# PRICKLE1, Prickle-like protein 1 in Homo sapiens [Q96MT3]

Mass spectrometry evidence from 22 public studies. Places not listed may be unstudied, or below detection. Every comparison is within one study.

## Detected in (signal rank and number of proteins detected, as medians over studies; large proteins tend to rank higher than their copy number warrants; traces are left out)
- Burkitt lymphoma tumor [rank 1500 of 4900 (1 study)]
- mesenchymal stem cells [rank 3100 of 6300 (1 study)]
- AML cells [rank 3600 of 6600 (1 study)]
- prefrontal cortex [rank 5500 of 8500 (1 study)]
- embryoid bodies [rank 6300 of 9500 (1 study)]
- induced pluripotent stem cells [rank 6500 of 9600 (1 study)]

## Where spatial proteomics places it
- cytosol [NCI-H2009 cells]

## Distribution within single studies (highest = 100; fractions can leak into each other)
- MN-60 cells 100, SEM cells 54, P30-OHKUBO cells 49, COG-LL-402h cells 48, down to COG-LL-317 cells 9

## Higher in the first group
- MLN4924 (2 µM, 24 h) vs DMSO [human HEK293T cells]: 3.2-fold (n=3)
- MG132 (from 2 h after infection) vs no MG132, in vaccinia virus infection at 12 h [human HFFF-TERT fibroblasts]: 1.7-fold (n=3)
- DMAG-17 (3 days) vs untreated [proliferative early-passage human IMR90 lung fibroblasts]: 2.5-fold (n=3)
- replicative senescence vs proliferative, both treated with 8 uM Bortezomib for 4 h [human IMR90 lung fibroblasts]: 1.7-fold (n=4)
- 8 uM Bortezomib (4 h) vs untreated, senescent cells [human IMR90 lung fibroblasts]: 1.5-fold (n=4)
- differentiation day 2 (48 h) vs proliferating myoblasts (day -1) [immortalized human KM155C25 skeletal muscle satellite cells]: 1.8-fold (n=3)
- differentiation day 3 (72 h) vs proliferating myoblasts (day -1) [immortalized human KM155C25 skeletal muscle satellite cells]: 2.3-fold (n=3)
- differentiation day 4 (96 h) vs proliferating myoblasts (day -1) [immortalized human KM155C25 skeletal muscle satellite cells]: 2.4-fold (n=3)
- differentiation for 10 days vs undifferentiated, wild type [human SH-SY5Y neuroblastoma cells]: quantified only in WT differentiated 10 (n=3)

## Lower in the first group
- EBV infection (2 days) vs uninfected [primary B cells isolated from human peripheral blood and cultured]: 3.9-fold (n=3)
- EBV infection (4 days) vs uninfected [primary B cells isolated from human peripheral blood and cultured]: 6.4-fold (n=3)
- EBV infection (7 days) vs uninfected [primary B cells isolated from human peripheral blood and cultured]: 4.1-fold (n=3)
- EBV infection (14 days) vs uninfected [primary B cells isolated from human peripheral blood and cultured]: 7.6-fold (n=3)
- EBV infection (28 days) vs uninfected [primary B cells isolated from human peripheral blood and cultured]: 11-fold (n=3)
- embryoid body differentiation vs undifferentiated stem cells [embryoid bodies differentiated from human H9 embryonic stem cells vs human H9 embryonic stem cells]: 1.5-fold (n=3)
- compound T (48 h) vs DMSO [human PC3 cells]: quantified only in PC3 DMSO (n=3)

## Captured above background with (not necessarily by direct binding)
- GFP-PRICKLE1 pull-down vs GFP alone [anti-GFP pull-downs from human MDA-MB-231 breast cancer cells stably expressing GFP or GFP-PRICKLE1]: quantified only in GFP-PRICKLE1 (n=2)
- APEX2-ULK1-K46I vs APEX2 alone, both tethered to mitochondria [APEX2 proximity-labelling streptavidin pull-downs from human U2OS Flp-In T-REx cells expressing mitochondria-anchored FRB-FIS1]: 3.4-fold (n=3)

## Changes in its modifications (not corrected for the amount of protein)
- S353 phosphorylation (Q96MT3): DYRK1A(WT)-SFB overexpression vs parental [human RPE-1 retinal pigment epithelial cells]: 2.5-fold higher (n=4)
- S353 phosphorylation (Q96MT3): kinase-dead DYRK1A(K188R)-SFB vs wild-type DYRK1A-SFB overexpression [human RPE-1 retinal pigment epithelial cells]: 2.8-fold lower (n=4)
- S379 phosphorylation (Q96MT3): 4 days vs 0 min of differentiation [human pluripotent stem cells differentiating into cerebral organoids]: 1.9-fold lower (n=4)
- S379 phosphorylation (Q96MT3): 8 days vs 0 min of differentiation [human pluripotent stem cells differentiating into cerebral organoids]: 2.5-fold lower (n=4)
- S624 phosphorylation (Q96MT3): 8 days vs 0 min of differentiation [human pluripotent stem cells differentiating into cerebral organoids]: 1.4-fold lower (n=4)
- S624 phosphorylation (Q96MT3): 10 µM L41 (72 h) vs untreated [human U251 glioblastoma cells]: 4.1-fold lower (n=4)
- S624 phosphorylation (Q96MT3): 10 µM ALGERNON (72 h) vs untreated [human U251 glioblastoma cells]: 1.8-fold lower (n=4)
- S683 phosphorylation (Q96MT3): 10% serum (10 min) vs untreated [human HaCaT cells]: 51-fold higher (n=4)
- S683 phosphorylation (Q96MT3): DYRK1B-SFB overexpression (doxycycline, 36 h) vs DYRK1B control line [human RPE1 epithelial cells]: 2-fold higher (n=2)
- S683 phosphorylation (Q96MT3): DYRK1A(WT)-SFB overexpression vs parental [human RPE-1 retinal pigment epithelial cells]: 2-fold higher (n=4)
- S683 phosphorylation (Q96MT3): kinase-dead DYRK1A(K188R)-SFB vs wild-type DYRK1A-SFB overexpression [human RPE-1 retinal pigment epithelial cells]: 2.2-fold lower (n=4)
- S683 phosphorylation (Q96MT3): differentiated adipocytes (solvent) vs preadipocytes [differentiated human SGBS adipocytes at day 12 vs human SGBS preadipocytes]: quantified only in solvent (n=4)
- S683 phosphorylation (Q96MT3): 8 days vs 0 min of differentiation [human pluripotent stem cells differentiating into cerebral organoids]: 1.3-fold lower (n=4)
- S803 phosphorylation (Q96MT3): 10% serum (10 min) vs untreated [human cardiac myocytes (HCM) in culture]: 3.6-fold higher (n=4)